SAUSA300_0406 (Putative restriction/modification system specificity protein) in Staphylococcus aureus

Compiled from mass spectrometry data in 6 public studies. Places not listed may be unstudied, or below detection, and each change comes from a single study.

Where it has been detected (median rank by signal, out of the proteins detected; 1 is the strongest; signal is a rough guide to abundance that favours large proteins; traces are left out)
  cultured cells: no. 860 of 1600 (4 studies, 650 to 1300)

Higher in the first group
  500 µM 2,2-dipyridyl (6 h) vs untreated, in Staphylococcus aureus USA300 LAC wild-type cells grown in TSB: 1.6x (n=3)
  growth in milk vs growth on BHI, in Staphylococcus aureus JE2 (MRSA) cultures grown on agar: 2.3x (n=5)
  growth in milk vs growth on bovine serum, in Staphylococcus aureus JE2 (MRSA) cultures grown on agar: 1.6x (n=5)